PDZ and LIM domain protein 5 isoform X8 (XP_020957414.1), Sus scrofa

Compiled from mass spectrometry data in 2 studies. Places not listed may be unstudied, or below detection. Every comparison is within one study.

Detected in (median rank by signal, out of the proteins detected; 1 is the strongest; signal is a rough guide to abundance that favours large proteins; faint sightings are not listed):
* triceps brachii muscle; rank 69 of 950 (1 study)
* biceps femoris muscle; rank 89 of 910 (1 study)
* skeletal muscle (upper arm); rank 130 of 1600 (1 study)
* skeletal muscle (thigh); rank 140 of 1700 (1 study)
* muscle satellite cells; rank 310 of 2700 (1 study)

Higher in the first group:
* differentiated vs proliferating, DMD — satellite cells isolated from skeletal muscle of 3-day-old pigs and expanded in culture — 2× (n=4)